## Hex1Cer 18:1;O2/16:0

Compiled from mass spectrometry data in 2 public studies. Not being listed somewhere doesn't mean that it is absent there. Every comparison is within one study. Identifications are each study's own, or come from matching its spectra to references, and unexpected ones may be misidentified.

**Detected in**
* subcutaneous adipose tissue (Homo sapiens)	1 study
* visceral adipose tissue (Homo sapiens)	1 study
* aortic valve (Homo sapiens)	1 study

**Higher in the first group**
* fibrotic vs mildly diseased section [tricuspid aortic valve tissue from female patients with fibro-calcific aortic valve disease]: 2.3x (n=6)
* calcific vs mildly diseased section [tricuspid aortic valve tissue from female patients with fibro-calcific aortic valve disease]: 2.8x (n=6)
* calcific vs mildly diseased section [tricuspid aortic valve tissue from male patients with fibro-calcific aortic valve disease]: 1.9x (n=8)
* calcific vs mildly diseased section [bicuspid aortic valve tissue from female patients with fibro-calcific aortic valve disease]: 2.6x (n=4)